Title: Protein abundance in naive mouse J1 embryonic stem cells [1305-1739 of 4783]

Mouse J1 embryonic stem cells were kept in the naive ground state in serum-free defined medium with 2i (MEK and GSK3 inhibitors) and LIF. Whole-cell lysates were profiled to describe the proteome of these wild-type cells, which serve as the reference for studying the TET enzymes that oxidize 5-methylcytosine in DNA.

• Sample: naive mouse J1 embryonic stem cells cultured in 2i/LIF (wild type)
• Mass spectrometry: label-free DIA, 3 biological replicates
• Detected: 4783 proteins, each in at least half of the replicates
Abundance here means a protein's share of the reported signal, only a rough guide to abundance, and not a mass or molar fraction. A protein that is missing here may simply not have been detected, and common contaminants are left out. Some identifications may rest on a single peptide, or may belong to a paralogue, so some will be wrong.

Cstf2 (Cleavage stimulation factor subunit 2): 89 ppm; Acot13 (Acyl-coenzyme A thioesterase 13): 89 ppm; Atp6v1e1 (V-type proton ATPase subunit E 1): 89 ppm; Gins2 (DNA replication complex GINS protein PSF2): 89 ppm; Ppp2r1a (Serine/threonine-protein phosphatase 2A 65 kDa regulatory subunit A alpha isoform): 89 ppm; Ndufa10 (NADH dehydrogenase [ubiquinone] 1 alpha subcomplex subunit 10, mitochondrial): 89 ppm; Isyna1 (Inositol-3-phosphate synthase 1): 89 ppm; Heatr3 (HEAT repeat-containing protein 3): 89 ppm; Rtn4 (Reticulon-4): 88 ppm; Mcam (Cell surface glycoprotein MUC18): 88 ppm; Nfyc (Nuclear transcription factor Y subunit gamma): 88 ppm; Inpp5d (Phosphatidylinositol 3,4,5-trisphosphate 5-phosphatase 1): 88 ppm; Afdn (Afadin): 88 ppm; Uqcrq (Cytochrome b-c1 complex subunit 8): 88 ppm; Ogdh (2-oxoglutarate dehydrogenase complex component E1): 88 ppm; Pmvk (Phosphomevalonate kinase): 88 ppm; Arf6 (ADP-ribosylation factor 6): 88 ppm; Dbnl (Drebrin-like protein): 88 ppm; Ezh2 (Histone-lysine N-methyltransferase EZH2): 88 ppm; Sh3gl1 (Endophilin-A2): 87 ppm; Tdp2 (Tyrosyl-DNA phosphodiesterase 2): 87 ppm; Grwd1 (Glutamate-rich WD repeat-containing protein 1): 87 ppm; Ythdf2 (YTH domain-containing family protein 2): 87 ppm.
Coa7 (Cytochrome c oxidase assembly factor 7): 87 ppm; Rbm26 (RNA-binding protein 26): 87 ppm; Vac14 (Protein VAC14 homolog): 87 ppm; Nup155 (Nuclear pore complex protein Nup155): 87 ppm; Zdbf2 (DBF4-type zinc finger-containing protein 2 homolog): 87 ppm; Dpysl3 (Dihydropyrimidinase-related protein 3): 87 ppm; Exoc3 (Exocyst complex component 3): 87 ppm; Rps27 (Small ribosomal subunit protein eS27): 87 ppm; Aim2 (Interferon-inducible protein AIM2): 87 ppm; Rpe (Ribulose-phosphate 3-epimerase): 87 ppm; Top1 (DNA topoisomerase 1): 87 ppm; Psmd14 (26S proteasome non-ATPase regulatory subunit 14): 87 ppm; Gjb3 (Gap junction beta-3 protein): 86 ppm; Acot7 (Cytosolic acyl coenzyme A thioester hydrolase): 86 ppm; Actr1a (Alpha-centractin): 86 ppm; Lage3 (EKC/KEOPS complex subunit Lage3): 86 ppm; Taf7 (Transcription initiation factor TFIID subunit 7): 86 ppm; Stoml2 (Stomatin-like protein 2, mitochondrial): 86 ppm; Timm13 (Mitochondrial import inner membrane translocase subunit Tim13): 86 ppm; Trim25 (E3 ubiquitin/ISG15 ligase TRIM25): 86 ppm; Hmgcl (Hydroxymethylglutaryl-CoA lyase, mitochondrial): 86 ppm; Ppp1r7 (Protein phosphatase 1 regulatory subunit 7): 86 ppm; Letm1 (Mitochondrial proton/calcium exchanger protein): 86 ppm.
Cnot3 (CCR4-NOT transcription complex subunit 3): 86 ppm; Npc2 (NPC intracellular cholesterol transporter 2): 86 ppm; Otud6b (Deubiquitinase OTUD6B): 85 ppm; Hmbs (Porphobilinogen deaminase): 85 ppm; Dctpp1 (dCTP pyrophosphatase 1): 85 ppm; Itgb1 (Integrin beta-1): 85 ppm; Tyms (Thymidylate synthase): 85 ppm; Sart1 (U4/U6.U5 tri-snRNP-associated protein 1): 85 ppm; Thoc1 (THO complex subunit 1): 85 ppm; Mov10 (Putative helicase MOV-10): 85 ppm; Ttc1 (Tetratricopeptide repeat protein 1): 85 ppm; Igf2bp2 (Insulin-like growth factor 2 mRNA-binding protein 2): 85 ppm; Cdc123 (Translation initiation factor eIF2 assembly protein): 85 ppm; Trappc8 (Trafficking protein particle complex 8): 84 ppm; Srp68 (Signal recognition particle subunit SRP68): 84 ppm; Akap1 (A-kinase anchor protein 1, mitochondrial): 84 ppm; Srp54 (Signal recognition particle subunit SRP54): 84 ppm; Pfdn4 (Prefoldin subunit 4): 84 ppm; Rfc3 (Replication factor C subunit 3): 84 ppm; Bysl (Bystin): 84 ppm; Poldip3 (Polymerase delta-interacting protein 3): 84 ppm; Crmp1 (Dihydropyrimidinase-related protein 1): 84 ppm; Trnt1 (CCA tRNA nucleotidyltransferase 1, mitochondrial): 84 ppm.
Gigyf2 (GRB10-interacting GYF protein 2): 84 ppm; Lin7c (Protein lin-7 homolog C): 83 ppm; Vasp (Vasodilator-stimulated phosphoprotein): 83 ppm; Ppp4c (Serine/threonine-protein phosphatase 4 catalytic subunit): 83 ppm; Hells (Lymphocyte-specific helicase): 83 ppm; Pgpep1 (Pyroglutamyl-peptidase 1): 83 ppm; Timm8a1 (Mitochondrial import inner membrane translocase subunit Tim8 A): 83 ppm; Cdk11b (Cyclin-dependent kinase 11B): 83 ppm; Rbpj (Recombining binding protein suppressor of hairless): 83 ppm; Sfxn1 (Sideroflexin-1): 83 ppm; Clta (Clathrin light chain): 83 ppm; Mcts1 (Malignant T-cell-amplified sequence 1): 83 ppm; Cltb (Clathrin light chain B): 83 ppm; Timm44 (Mitochondrial import inner membrane translocase subunit TIM44): 83 ppm; Yif1b (Protein YIF1B): 83 ppm; Prmt5 (Protein arginine N-methyltransferase 5): 82 ppm; Aldh7a1 (Alpha-aminoadipic semialdehyde dehydrogenase): 82 ppm; Yy1 (Transcriptional repressor protein YY1): 82 ppm; Atxn2l (Ataxin-2-like protein): 82 ppm; Gm21992 (RNA-binding protein 14): 82 ppm; Capns1 (Calpain small subunit 1): 82 ppm; Stk24 (Serine/threonine-protein kinase 24): 82 ppm; Vps29 (Vacuolar protein sorting-associated protein 29): 82 ppm.
Pgm3 (Phosphoacetylglucosamine mutase): 82 ppm; Wdr43 (WD repeat-containing protein 43): 82 ppm; Anxa11 (Annexin A11): 82 ppm; Eci1 (Enoyl-CoA delta isomerase 1, mitochondrial): 81 ppm; Rida (2-iminobutanoate/2-iminopropanoate deaminase): 81 ppm; Mapre2 (Microtubule-associated protein RP/EB family member 2): 81 ppm; Srp14 (Signal recognition particle 14 kDa protein): 81 ppm; Dnajb1 (DnaJ homolog subfamily B member 1): 81 ppm; Camk2g (Calcium/calmodulin-dependent protein kinase type II subunit gamma): 81 ppm; Rrp12 (RRP12-like protein): 81 ppm; Tbl1xr1 (F-box-like/WD repeat-containing protein TBL1XR1): 80 ppm; Ppp2r5d (Serine/threonine-protein phosphatase 2A 56 kDa regulatory subunit): 80 ppm; Exosc10 (Exosome complex component 10): 80 ppm; Asph (Aspartyl/asparaginyl beta-hydroxylase): 80 ppm; Kpna4 (Importin subunit alpha-3): 80 ppm; Abracl (Costars family protein ABRACL): 80 ppm; Elp1 (Elongator complex protein 1): 80 ppm; Pacsin2 (Protein kinase C and casein kinase substrate in neurons protein 2): 80 ppm; Suclg1 (Succinate--CoA ligase [ADP/GDP-forming] subunit alpha, mitochondrial): 80 ppm; Eif1ax (Eukaryotic translation initiation factor 1A, X-chromosomal): 79 ppm; RtcA (RNA 3'-terminal phosphate cyclase): 79 ppm; Gapdhrt (Glyceraldehyde-3-phosphate dehydrogenase): 79 ppm; Ppig (Peptidyl-prolyl cis-trans isomerase G): 79 ppm.
Srp72 (Signal recognition particle subunit SRP72): 79 ppm; Maoa (Amine oxidase [flavin-containing] A): 79 ppm; Cttn (Src substrate cortactin): 79 ppm; Pphln1 (Periphilin-1): 79 ppm; Txnl4a (Thioredoxin-like protein 4A): 79 ppm; Birc6 (Dual E2 ubiquitin-conjugating enzyme/E3 ubiquitin-protein ligase BIRC6): 79 ppm; Hat1 (Histone acetyltransferase type B catalytic subunit): 79 ppm; Arpc1b (Actin-related protein 2/3 complex subunit 1B): 79 ppm; Ddx47 (Probable ATP-dependent RNA helicase DDX47): 79 ppm; Ufc1 (Ubiquitin-fold modifier-conjugating enzyme 1): 78 ppm; Ubap2l (Ubiquitin-associated protein 2-like): 78 ppm; Ndufs3 (NADH dehydrogenase [ubiquinone] iron-sulfur protein 3, mitochondrial): 78 ppm; Ehd1 (EH domain-containing protein 1): 78 ppm; Qtrt1 (Queuine tRNA-ribosyltransferase catalytic subunit 1): 78 ppm; Trh (Pro-thyrotropin-releasing hormone): 78 ppm; Adrm1 (Proteasomal ubiquitin receptor ADRM1): 78 ppm; Rpa2 (Replication protein A 32 kDa subunit): 77 ppm; Uqcrh (Cytochrome b-c1 complex subunit 6, mitochondrial): 77 ppm; Coil (Coilin): 77 ppm; Atad1 (Outer mitochondrial transmembrane helix translocase): 77 ppm; Mcts2 (Malignant T-cell-amplified sequence 2): 77 ppm; Gabpa (GA-binding protein alpha chain): 77 ppm; Mrps7 (Small ribosomal subunit protein uS7m): 77 ppm.
Dut (Deoxyuridine 5'-triphosphate nucleotidohydrolase): 77 ppm; Ndufa8 (NADH dehydrogenase [ubiquinone] 1 alpha subcomplex subunit 8): 77 ppm; Arhgap1 (Rho GTPase-activating protein 1): 77 ppm; Lsm14a (Protein LSM14 homolog A): 77 ppm; Ints3 (Integrator complex subunit 3): 77 ppm; Arid1a (AT-rich interactive domain-containing protein 1A): 77 ppm; Ncor1 (Nuclear receptor corepressor 1): 76 ppm; Cul2 (Cullin-2): 76 ppm; Rabif (Guanine nucleotide exchange factor MSS4): 75 ppm; Gpx4 (Phospholipid hydroperoxide glutathione peroxidase GPX4): 75 ppm; Gatad2a (Transcriptional repressor p66 alpha): 75 ppm; Suz12 (Polycomb protein Suz12): 75 ppm; Slc25a1 (Tricarboxylate transport protein, mitochondrial): 75 ppm; Vps4b (Vacuolar protein sorting-associated protein 4B): 75 ppm; Pgm2 (Phosphopentomutase): 75 ppm; Papola (Poly(A) polymerase alpha): 75 ppm; Tkfc (Triokinase/FMN cyclase): 75 ppm; Exosc6 (Exosome complex component MTR3): 75 ppm; Sf3b6 (Splicing factor 3B subunit 6): 74 ppm; Hspbap1 (HSPB1-associated protein 1): 74 ppm; Tmed10 (Transmembrane emp24 domain-containing protein 10): 74 ppm; Itga6 (Integrin alpha-6): 74 ppm; Prpsap2 (Phosphoribosyl pyrophosphate synthase-associated protein 2): 74 ppm.
Asf1a (Histone chaperone ASF1A): 74 ppm; Polr2c (DNA-directed RNA polymerase II subunit RPB3): 74 ppm; Dnajb11 (DnaJ homolog subfamily B member 11): 74 ppm; Fkbp5 (Peptidyl-prolyl cis-trans isomerase FKBP5): 74 ppm; Adat2 (tRNA-specific adenosine deaminase 2): 74 ppm; Eif3f (Eukaryotic translation initiation factor 3 subunit F): 74 ppm; Celf1 (CUGBP Elav-like family member 1): 74 ppm; Imp3 (U3 small nucleolar ribonucleoprotein protein IMP3): 74 ppm; Fbxl19 (F-box/LRR-repeat protein 19): 74 ppm; Pcm1 (Pericentriolar material 1 protein): 73 ppm; Nvl (Nuclear valosin-containing protein-like): 73 ppm; Atp6v1f (V-type proton ATPase subunit F): 73 ppm; Galm (Galactose mutarotase): 73 ppm; Naa10 (N-alpha-acetyltransferase 10): 73 ppm; Macf1 (Actin cross-linking family 7): 73 ppm; Arhgap45 (Rho GTPase-activating protein 45): 73 ppm; Skic8 (Superkiller complex protein 8): 73 ppm; Rnaseh2a (Ribonuclease H2 subunit A): 73 ppm; Vps26a (Vacuolar protein sorting-associated protein 26A): 73 ppm; Gorasp2 (Golgi reassembly-stacking protein 2): 73 ppm; Usp15 (Ubiquitin carboxyl-terminal hydrolase 15): 73 ppm; Phf5a (PHD finger-like domain-containing protein 5A): 73 ppm; Ube2v2 (Ubiquitin-conjugating enzyme E2 variant 2): 73 ppm.
Vta1 (Vacuolar protein sorting-associated protein VTA1 homolog): 73 ppm; Uso1 (General vesicular transport factor p115): 73 ppm; Hnrnpul1 (Heterogeneous nuclear ribonucleoprotein U-like protein 1): 72 ppm; Dimt1 (Dimethyladenosine transferase): 72 ppm; Wdr36 (WD repeat domain 36): 72 ppm; Ppan (Suppressor of SWI4 1 homolog): 72 ppm; Tbc1d13 (TBC1 domain family member 13): 72 ppm; Arfgap1 (ADP-ribosylation factor GTPase-activating protein 1): 72 ppm; Dr1 (Protein Dr1): 72 ppm; Rbm5 (RNA-binding protein 5): 72 ppm; Elavl2 (ELAV-like protein 2): 72 ppm; Bag6 (Large proline-rich protein BAG6): 72 ppm; Faf2 (FAS-associated factor 2): 72 ppm; Pafah1b1 (Platelet-activating factor acetylhydrolase IB subunit beta): 72 ppm; Ctr9 (RNA polymerase-associated protein CTR9 homolog): 72 ppm; Uchl5 (Ubiquitin carboxyl-terminal hydrolase isozyme L5): 72 ppm; Zfp292 (Zinc finger protein 292): 72 ppm; Gpt2 (Alanine aminotransferase 2): 72 ppm; Dcaf10 (DDB1- and CUL4-associated factor 10): 72 ppm; Gusb (Beta-glucuronidase): 72 ppm; Aimp2 (Aminoacyl tRNA synthase complex-interacting multifunctional protein 2): 72 ppm; Ubqln1 (Ubiquilin-1): 72 ppm; Acads (Short-chain specific acyl-CoA dehydrogenase, mitochondrial): 72 ppm.
Ccdc124 (Coiled-coil domain-containing protein 124): 71 ppm; Nln (Neurolysin, mitochondrial): 71 ppm; Eef1e1 (Eukaryotic translation elongation factor 1 epsilon-1): 71 ppm; Arpc5l (Actin-related protein 2/3 complex subunit 5-like protein): 71 ppm; Gspt2 (Eukaryotic peptide chain release factor GTP-binding subunit ERF3B): 71 ppm; Map4k3 (Mitogen-activated protein kinase kinase kinase kinase 3): 71 ppm; Ensa (Alpha-endosulfine): 71 ppm; Lasp1 (LIM and SH3 domain protein 1): 71 ppm; Arpc4 (Actin-related protein 2/3 complex subunit 4): 71 ppm; Smim20 (Small integral membrane protein 20): 71 ppm; Rnf2 (E3 ubiquitin-protein ligase RING2): 71 ppm; Ube2c (Ubiquitin-conjugating enzyme E2 C): 71 ppm; Rybp (RING1 and YY1-binding protein): 71 ppm; Pgrmc2 (Membrane-associated progesterone receptor component 2): 71 ppm; Srp9 (Signal recognition particle 9 kDa protein): 71 ppm; Pdrg1 (p53 and DNA damage-regulated protein 1): 70 ppm; Lamtor5 (Ragulator complex protein LAMTOR5): 70 ppm; Pfkl (ATP-dependent 6-phosphofructokinase, liver type): 70 ppm; Dhrs7b (Dehydrogenase/reductase SDR family member 7B): 70 ppm; Cpsf3 (Cleavage and polyadenylation specificity factor subunit 3): 70 ppm; Dmtn (Dematin): 70 ppm; Emc8 (ER membrane protein complex subunit 8): 70 ppm; Ifi30 (Gamma-interferon-inducible lysosomal thiol reductase): 70 ppm.
Ccs (Copper chaperone for superoxide dismutase): 70 ppm; Tbcb (Tubulin-folding cofactor B): 70 ppm; Mbd3 (Methyl-CpG-binding domain protein 3): 70 ppm; Psmg1 (Proteasome assembly chaperone 1): 70 ppm; Dnajc2 (DnaJ homolog subfamily C member 2): 70 ppm; Esf1 (ESF1 homolog): 70 ppm; Impa2 (Inositol monophosphatase 2): 70 ppm; Cpsf7 (Cleavage and polyadenylation specificity factor subunit 7): 70 ppm; Hjurp (Holliday junction recognition protein): 70 ppm; Tcl1a (T-cell leukemia/lymphoma protein 1A): 70 ppm; Krt18 (Keratin, type I cytoskeletal 18): 69 ppm; Cggbp1 (CGG triplet repeat-binding protein 1): 69 ppm; Glg1 (Golgi apparatus protein 1): 69 ppm; Surf6 (Surfeit locus protein 6): 69 ppm; Pus7 (Pseudouridylate synthase 7 homolog): 69 ppm; Rell1 (RELT-like protein 1): 69 ppm; Tpd52l2 (Tumor protein D54): 69 ppm; Mrpl21 (Large ribosomal subunit protein bL21m): 69 ppm; Bcas2 (Pre-mRNA-splicing factor SPF27): 69 ppm; Por (NADPH--cytochrome P450 reductase): 69 ppm; Pelp1 (Proline-, glutamic acid- and leucine-rich protein 1): 69 ppm; Uqcrc2 (Cytochrome b-c1 complex subunit 2, mitochondrial): 69 ppm; Acaa1a (3-ketoacyl-CoA thiolase A, peroxisomal): 69 ppm.
Exosc5 (Exosome complex component RRP46): 69 ppm; Sap18 (Histone deacetylase complex subunit SAP18): 69 ppm; Oga (Protein O-GlcNAcase): 69 ppm; Pex14 (Peroxisomal membrane protein PEX14): 69 ppm; Jup (Junction plakoglobin): 69 ppm; Prim1 (DNA primase small subunit): 69 ppm; Crip1 (Cysteine-rich protein 1): 69 ppm; Nhsl3 (NHS-like protein 3): 69 ppm; Rap1a (Ras-related protein Rap-1A): 69 ppm; Tpm4 (Tropomyosin alpha-4 chain): 69 ppm; Gtf2e2 (General transcription factor IIE subunit 2): 69 ppm; Naa40 (N-alpha-acetyltransferase 40): 69 ppm; Wdr18 (WD repeat-containing protein 18): 69 ppm; Cdk7 (Cyclin-dependent kinase 7): 68 ppm; Dcps (m7GpppX diphosphatase): 68 ppm; Csrp1 (Cysteine and glycine-rich protein 1): 68 ppm; Aqr (RNA helicase aquarius): 68 ppm; Spr (Sepiapterin reductase): 68 ppm; C1galt1c1 (C1GALT1-specific chaperone 1): 68 ppm; Cdk12 (Cyclin-dependent kinase 12): 68 ppm; Lcmt2 (tRNA wybutosine-synthesizing protein 4): 68 ppm; Mtx2 (Metaxin-2): 68 ppm; Wbp2 (WW domain-binding protein 2): 68 ppm.
Wdr46 (WD repeat-containing protein 46): 68 ppm; Kif2c (Kinesin-like protein KIF2C): 68 ppm; Cnot9 (CCR4-NOT transcription complex subunit 9): 68 ppm; Gfus (GDP-L-fucose synthase): 68 ppm; Pip5k1c (Phosphatidylinositol 4-phosphate 5-kinase type-1 gamma): 68 ppm; Carhsp1 (Calcium-regulated heat stable protein 1): 68 ppm; Fkbp11 (Peptidyl-prolyl cis-trans isomerase FKBP11): 68 ppm; Rbm10 (RNA-binding protein 10): 67 ppm; Fsaf1 (40S small subunit processome assembly factor 1): 67 ppm; Ndufs5 (NADH dehydrogenase [ubiquinone] iron-sulfur protein 5): 67 ppm; Ctsl (Procathepsin L): 67 ppm; Ndufa6 (NADH dehydrogenase [ubiquinone] 1 alpha subcomplex subunit 6): 67 ppm; Ndufv2 (NADH dehydrogenase [ubiquinone] flavoprotein 2, mitochondrial): 67 ppm; U2af1 (Splicing factor U2AF 35 kDa subunit): 67 ppm; Taf15 (TAF15 RNA polymerase II, TATA box binding protein (TBP)-associated factor): 67 ppm; Slc2a3 (Solute carrier family 2, facilitated glucose transporter member 3): 67 ppm; Tubg1 (Tubulin gamma-1 chain): 67 ppm; Iars2 (Isoleucine--tRNA ligase, mitochondrial): 67 ppm; Gm20425: 67 ppm; Ckap5 (Cytoskeleton-associated protein 5): 67 ppm; Vps28 (Vacuolar protein sorting-associated protein 28 homolog): 66 ppm; Gm20509 (Predicted gene 20509): 66 ppm; Prpf38b (Pre-mRNA-splicing factor 38B): 66 ppm.
Sart3 (Spliceosome associated factor 3, U4/U6 recycling protein): 66 ppm; Elac2 (Zinc phosphodiesterase ELAC protein 2): 66 ppm; Pafah1b2 (Platelet-activating factor acetylhydrolase IB subunit alpha2): 66 ppm; Sntb2 (Beta-2-syntrophin): 66 ppm; Abi2 (Abl interactor 2): 66 ppm; Hsbp1 (Heat shock factor-binding protein 1): 66 ppm; Cdc16 (Cell division cycle protein 16 homolog): 66 ppm; Erp44 (Endoplasmic reticulum resident protein 44): 66 ppm; Morf4l1 (Mortality factor 4-like protein 1): 66 ppm; Rpf2 (Ribosome production factor 2 homolog): 65 ppm; Tom1 (Target of Myb1 membrane trafficking protein): 65 ppm; Dapk1 (Death-associated protein kinase 1): 65 ppm; Yme1l1 (ATP-dependent zinc metalloprotease YME1L1): 65 ppm; Kras (GTPase KRas): 65 ppm; Jpt1 (Jupiter microtubule associated homolog 1): 65 ppm; Ptrh2 (Peptidyl-tRNA hydrolase 2, mitochondrial): 65 ppm; Nup133 (Nuclear pore complex protein Nup133): 65 ppm; Ap2a1 (AP-2 complex subunit alpha-1): 65 ppm; Mrpl49 (Large ribosomal subunit protein mL49): 65 ppm; Pecr (Peroxisomal trans-2-enoyl-CoA reductase): 65 ppm; Paox (Peroxisomal N(1)-acetyl-spermine/spermidine oxidase): 65 ppm; Hadhb (Trifunctional enzyme subunit beta, mitochondrial): 65 ppm; Pitpnb (Phosphatidylinositol transfer protein beta isoform): 65 ppm.
Guk1 (Guanylate kinase): 64 ppm; Txnip (Thioredoxin-interacting protein): 64 ppm; Mrps18a (Large ribosomal subunit protein mL66): 64 ppm; Noc3l (Nucleolar complex protein 3 homolog): 64 ppm; Pmm2 (Phosphomannomutase 2): 64 ppm; Prrc2a (Protein PRRC2A): 64 ppm; Atp5mk (ATP synthase F(0) complex subunit k, mitochondrial): 64 ppm; Mrps28 (Small ribosomal subunit protein bS1m): 64 ppm; Naf1 (H/ACA ribonucleoprotein complex non-core subunit NAF1): 64 ppm; Dnajc11 (DnaJ homolog subfamily C member 11): 64 ppm; Gna11 (Guanine nucleotide-binding protein subunit alpha-11): 64 ppm; Mta3 (Metastasis-associated protein MTA3): 64 ppm; Nol6 (Nucleolar protein 6): 64 ppm; Gnai2 (Guanine nucleotide-binding protein G(i) subunit alpha-2): 64 ppm; Mrpl11 (Large ribosomal subunit protein uL11m): 64 ppm; Polr1d (DNA-directed RNA polymerases I and III subunit RPAC2): 64 ppm; Trip10 (Cdc42-interacting protein 4): 64 ppm; Clpx (ATP-dependent clpX-like chaperone, mitochondrial): 64 ppm; Pak1ip1 (p21-activated protein kinase-interacting protein 1): 64 ppm; Ubqln4 (Ubiquilin-4): 64 ppm; Tmed2 (Transmembrane emp24 domain-containing protein 2): 63 ppm; Tmod3 (Tropomodulin-3): 63 ppm; Prkar1a (cAMP-dependent protein kinase type I-alpha regulatory subunit): 63 ppm.
Polr1g (DNA-directed RNA polymerase I subunit RPA34): 63 ppm; Col18a1 (Collagen, type XVIII, alpha 1): 63 ppm; Macroh2a2 (Core histone macro-H2A.2): 63 ppm; Txndc9 (Thioredoxin domain-containing protein 9): 63 ppm; Clptm1 (Putative lipid scramblase CLPTM1): 63 ppm; Dcakd (Dephospho-CoA kinase domain-containing protein): 63 ppm; Atg3 (Ubiquitin-like-conjugating enzyme ATG3): 63 ppm; Phf23 (PHD finger protein 23): 63 ppm; Q9D937 (Uncharacterized protein C11orf98 homolog): 63 ppm; Gtf2f1 (General transcription factor IIF subunit 1): 63 ppm; Trmt1 (tRNA (guanine(26)-N(2))-dimethyltransferase): 63 ppm; Gna13 (Guanine nucleotide-binding protein subunit alpha-13): 63 ppm; Ubxn7 (UBX domain-containing protein 7): 63 ppm; Fam169a (Soluble lamin-associated protein of 75 kDa): 63 ppm; Pbk (Lymphokine-activated killer T-cell-originated protein kinase): 63 ppm; Sf3a2 (Splicing factor 3A subunit 2): 63 ppm; Me2 (NAD-dependent malic enzyme, mitochondrial): 63 ppm; Pnpt1 (Polyribonucleotide nucleotidyltransferase 1, mitochondrial): 63 ppm; Denr (Density-regulated protein): 63 ppm; Smyd5 (Protein-lysine N-trimethyltransferase SMYD5): 62 ppm; Aen (Apoptosis-enhancing nuclease): 62 ppm; Ndufb9 (NADH dehydrogenase [ubiquinone] 1 beta subcomplex subunit 9): 62 ppm; Pdcd10 (Programmed cell death protein 10): 62 ppm.
Ptms (Parathymosin): 62 ppm; Rprd1b (Regulation of nuclear pre-mRNA domain-containing protein 1B): 62 ppm; Nacc1 (Nucleus accumbens-associated protein 1): 62 ppm; Dazap1 (DAZ-associated protein 1): 62 ppm; Lsm14b (Protein LSM14 homolog B): 62 ppm; Plcb3 (1-phosphatidylinositol 4,5-bisphosphate phosphodiesterase beta-3): 62 ppm; Timm23 (Mitochondrial import inner membrane translocase subunit Tim23): 62 ppm; Supt6h (Transcription elongation factor SPT6): 62 ppm; Kpna6 (Importin subunit alpha-7): 62 ppm; Gdi1 (Rab GDP dissociation inhibitor alpha): 62 ppm; Nucks1 (Nuclear ubiquitous casein and cyclin-dependent kinase substrate 1): 62 ppm; Mdc1 (Mediator of DNA damage checkpoint protein 1): 62 ppm; Cebpz (CCAAT/enhancer-binding protein zeta): 62 ppm; Map1lc3b (Microtubule-associated protein 1 light chain 3 beta): 62 ppm; Tle4 (Transducin-like enhancer protein 4): 61 ppm; Arln (Sarcoplasmic/endoplasmic reticulum calcium ATPase regulator ARLN): 61 ppm; Otud4 (OTU domain-containing protein 4): 61 ppm; Ddx56 (Probable ATP-dependent RNA helicase DDX56): 61 ppm; H1f10 (H1 histone family, member X): 61 ppm; Pls3 (Plastin-3): 61 ppm; Rbm15 (RNA-binding protein 15): 61 ppm; Smarca4 (SWI/SNF-related matrix-associated actin-dependent regulator of chromatin subfamily A member 4): 61 ppm; Ndufv1 (NADH dehydrogenase [ubiquinone] flavoprotein 1, mitochondrial): 61 ppm.
Fto (Alpha-ketoglutarate-dependent dioxygenase FTO): 61 ppm; Hmgb3 (High mobility group protein B3): 61 ppm; Myh10 (Myosin-10): 61 ppm; Psme2 (Proteasome activator complex subunit 2): 61 ppm; Uggt1 (UDP-glucose:glycoprotein glucosyltransferase 1): 61 ppm; Isoc2a (Isochorismatase domain-containing protein 2A): 61 ppm; Trmt5 (tRNA (guanine(37)-N(1))-methyltransferase): 61 ppm; Cpsf2 (Cleavage and polyadenylation specificity factor subunit 2): 61 ppm; Ehd4 (EH domain-containing protein 4): 60 ppm; Rpp30 (Ribonuclease P protein subunit p30): 60 ppm; Thoc2 (THO complex subunit 2): 60 ppm; Rps6ka3 (Ribosomal protein S6 kinase alpha-3): 60 ppm; Brd4 (Bromodomain-containing protein 4): 60 ppm; Slx9 (Ribosome biogenesis protein SLX9 homolog): 60 ppm; Mmut (Methylmalonyl-CoA mutase, mitochondrial): 60 ppm; Ap2s1 (AP-2 complex subunit sigma): 60 ppm; Supt4h1a/Supt4h1b (Transcription elongation factor SPT4-A): 60 ppm; Mecr (Enoyl-[acyl-carrier-protein] reductase, mitochondrial): 60 ppm; Esd (S-formylglutathione hydrolase): 60 ppm; Smndc1 (Survival of motor neuron-related-splicing factor 30): 60 ppm; Mcmbp (Mini-chromosome maintenance complex-binding protein): 60 ppm; Acp6 (Lysophosphatidic acid phosphatase type 6): 60 ppm; Bola1 (BolA-like protein 1): 60 ppm.
Xrcc1 (DNA repair protein XRCC1): 60 ppm; Twf2 (Twinfilin-2): 60 ppm; Ncapd2 (Condensin complex subunit 1): 60 ppm; Pipox (Peroxisomal sarcosine oxidase): 60 ppm; Nop14 (Nucleolar protein 14): 60 ppm; Mki67 (Proliferation marker protein Ki-67): 60 ppm; Manf (Mesencephalic astrocyte-derived neurotrophic factor): 59 ppm; Ube4b (Ubiquitin conjugation factor E4 B): 59 ppm; Asah1 (Acid ceramidase): 59 ppm; Stxbp2 (Syntaxin-binding protein 2): 59 ppm; Ap3d1 (AP-3 complex subunit delta-1): 59 ppm; Ap3b1 (AP-3 complex subunit beta-1): 59 ppm; Exosc1 (Exosome complex component CSL4): 59 ppm; Myof (Myoferlin): 59 ppm; Med21 (Mediator of RNA polymerase II transcription subunit 21): 59 ppm; Dhx36 (ATP-dependent DNA/RNA helicase DHX36): 59 ppm; Wdr76 (WD repeat-containing protein 76): 59 ppm; Ptgr1 (Prostaglandin reductase 1): 59 ppm; Gpa33 (Cell surface A33 antigen): 59 ppm; Nop16 (Nucleolar protein 16): 59 ppm; Txndc5 (Thioredoxin domain-containing protein 5): 59 ppm.